## NFIA Nuclear factor 1, Gallus gallus

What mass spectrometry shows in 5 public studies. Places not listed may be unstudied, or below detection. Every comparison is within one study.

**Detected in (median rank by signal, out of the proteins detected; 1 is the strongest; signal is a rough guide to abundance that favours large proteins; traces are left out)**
brain: no. 1800 of 6300 (1 study)
bursa of Fabricius (Gallus gallus with Reticuloendotheliosis virus): no. 2200 of 5600 (1 study)
liver: no. 3300 of 5300 (1 study)

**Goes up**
day 15 vs day 1 of chondrogenic culture [chondrogenic micromass cultures from chicken embryonic limb bud chondroprogenitor cells]: 5.7x (n=3)
day 6 vs day 1 of chondrogenic culture [chondrogenic micromass cultures from chicken embryonic limb bud chondroprogenitor cells]: 5.2x (n=3)

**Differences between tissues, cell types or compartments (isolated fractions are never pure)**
migrasomes (collagen) vs cell body [Gallus gallus embryo cells]: 2x higher (n=3)